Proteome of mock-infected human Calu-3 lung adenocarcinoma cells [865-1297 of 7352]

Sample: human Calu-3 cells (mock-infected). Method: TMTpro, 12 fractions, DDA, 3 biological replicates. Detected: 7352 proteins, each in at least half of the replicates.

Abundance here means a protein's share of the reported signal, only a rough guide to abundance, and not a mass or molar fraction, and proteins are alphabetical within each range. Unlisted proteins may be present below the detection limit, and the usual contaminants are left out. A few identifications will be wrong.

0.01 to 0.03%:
• AARS2
• ABCE1
• ABCF1
• ACAA1
• ACAT2
• ACOT1
• ACSF2
• ACSL5
• ADAM9
• ADD1
• ADH5
• ADNP
• AHCTF1
• AHSA1
• AIMP1
• AIMP2
• AK3
• AK4
• ALDH1B1
• ALDH4A1
• ALDH6A1
• ALYREF
• ANKLE2
• ANLN
• ANP32A
• ANXA7
• AP1B1
• AP1G1
• AP2A2
• AP2B1
• AP3B1
• AP3D1
• APEX1
• APLP2
• ARF1
• ARFGAP1
• ARHGDIA
• ARL6IP1
• ARMC10
• ARPC1B
• ARPC3
• ARPC4
• ATAD3A
• ATAD3B
• ATP13A1
• ATP1B3
• ATP2B1
• ATP5F1D
• ATP6AP1
• ATP6V0A1
• ATXN2L
• BAG2
• BAG6
• BAIAP2
• BOP1
• BYSL
• BZW2
• CAPG
• CAPN2
• CAPZA1
• CASK
• CBX1
• CCAR1
• CCN2
• CD151
• CD2AP
• CD47
• CD9
• CELF1
• CERS2
• CHCHD2
• CHERP
• CHP1
• CLMN
• CLPB
• CLPTM1
• CLPX
• CLTB
• CMAS
• CNDP2
• CNN2
• CNOT1
• CNPY2
• CNPY3
• COPS2
• COPS4
• CORO1B
• COTL1
• COX5B
• CPD
• CPOX
• CPSF1
• CPT1A
• CPT2
• CSNK1A1
• CSNK2A1
• CSNK2A2
• CSTF2
• CTNNBL1
• CTR9
• CTSE
• CTSH
• CUL4B
• CYB5R1
• CYP51A1
• DAZAP1
• DBNL
• DCXR
• DDX10
• DDX23
• DDX42
• DDX50
• DDX52
• DDX54
• DDX56
• DDX6
• DHX36
• DLG1
• DNAJB1
• DNAJC19
• DNAJC3
• DNAJC7
• DNAJC8
• DNM1L
• DNMT1
• DPYSL2
• DTYMK
• EDC4
• EEF1A2
• EGFR
• EHD1
• EIF1AX
• EIF2A
• EIF3D
• EIF3E
• EIF3G
• EIF3H
• EIF4B
• EIF5
• EIF5B
• EMC1
• EMC7
• ERAP1
• ERAP2
• ERLIN1
• EXOSC10
• F11R
• FAF2
• FAM162A
• FANCI
• FDPS
• FECH
• FKBP2
• FKBP9
• FLII
• FLNC
• FNDC3B
• FUS
• GAA
• GALNT1
• GART
• GCSH
• GGH
• GLDC
• GLRX3
• GNAS
• GNB1
• GNL2
• GNL3
• GOLGA3
• GPT2
• GRSF1
• GSS
• GSTK1
• GTF3C1
• H1-0
• H1-1
• H2AC6
• HCCS
• HDAC2
• HDHD5
• HIBADH
• HIP1R
• HMGCS1
• HNRNPH2
• HTATSF1
• IARS1
• ICAM1
• IDH1
• IDH3B
• IK
• IPO5
• IPO7
• KIAA1217
• KIF23
• KIF5B
• LAMP2
• LARP1
• LCP1
• LSG1
• LSR
• LSS
• LUC7L3
• M6PR
• MAGOH
• MAGT1
• MAIP1
• MAK16
• MBOAT7
• MDC1
• MDN1
• METAP1
• MGST1
• MIA3
• MICU1
• MIEN1
• MIPEP
• MMUT
• MPHOSPH10
• MRPL11
• MRPL12
• MRPL15
• MRPL16
• MRPL28
• MRPL3
• MRPL37
• MRPL43
• MRPL44
• MRPL48
• MRPS27
• MRPS7
• MRPS9
• MRTO4
• MSMO1
• MT-CO2
• MTCH1
• MTHFD1L
• MTHFD2
• MYL12B
• MYL6
• NAPA
• NCBP1
• NCKAP1
• NCLN
• NDUFA4
• NDUFA7
• NDUFA9
• NDUFB10
• NDUFS2
• NDUFS3
• NDUFS6
• NES
• NFS1
• NHERF1
• NOL6
• NPC2
• NPTN
• NUFIP2
• NUP107
• NUP153
• NUP155
• NUP160
• NUP50
• NUP85
• OCIAD1
• OLA1
• OSBP
• OSBPL8
• PABPC4
• PABPN1
• PC
• PCBP1
• PDHX
• PDLIM1
• PDS5A
• PDS5B
• PFDN2
• PGAM1
• PGM1
• PHF5A
• PHGDH
• PLAU
• PLIN3
• PLOD2
• PLOD3
• PLRG1
• PLSCR1
• PML
• PMPCA
• PMPCB
• POFUT1
• POLDIP3
• PPAN
• PRDX2
• PRKAR2A
• PRPF31
• PRPF4
• PRRC2C
• PSMA4
• PSMA5
• PSMB1
• PSMB2
• PSMB3
• PSMB4
• PSMD12
• PSMD4
• PSMD7
• PSME2
• PTGES2
• PYGL
• RAB11FIP1
• RAB13
• RAB2A
• RAB6A
• RAC1
• RAE1
• RALB
• RBBP4
• RBM17
• RBM28
• RCC2
• RFC4
• RO60
• RPA1
• RPL22
• RPL27A
• RPL29
• RPL37
• RPL37A
• RPL7L1
• RPS12
• RPS15
• RPS23
• RPS24
• RPS26
• RRP1
• RRP1B
• RSF1
• S100A13
• S100A6
• SACM1L
• SAMHD1
• SAMM50
• SART1
• SBDS
• SCFD1
• SCIN
• SCRIB
• SEC23A
• SEC24A
• SEC31A
• SEC62
• SEL1L
• SERPINB5
• SF1
• SF3A2
• SIN3A
• SLC25A22
• SLC25A6
• SMARCA4
• SMARCC1
• SMARCE1
• SMC2
• SMCHD1
• SNRPA
• SNRPA1
• SNRPD3
• SON
• SPP1
• SPR
• SPTLC2
• SRP14
• SRP54
• SRP72
• SSR4
• STARD3
• STIM1
• STMN1
• SUGT1
• SUN1
• SVIL
• SYMPK
• TAF15
• TAP2
• TARDBP
• TBL1XR1
• TBL2
• TBL3
• THOC1
• THOC2
• TIMM50
• TJP2
• TM9SF3
• TM9SF4
• TMED5
• TMEM33
• TMT1B
• TMX3
• TNKS1BP1
• TNPO1
• TPD52L2
• TPM3
• TPT1
• TRA2A
• TSPAN8
• TST
• TUBB
• U2AF1
• UBA2
• UBAP2L
• UMPS
• USP10
• USP5
• UTP14A
• UTP4
• VASP
• VAT1
• VPS13C
• VRK1
• WARS1
• WDR36
• WDR75
• XPO5
• XRN2
• YARS2
• YLPM1
• YME1L1
• YWHAB
• YWHAH
• ZC3H14
• ZC3H18
• ZC3HAV1
• ZNF638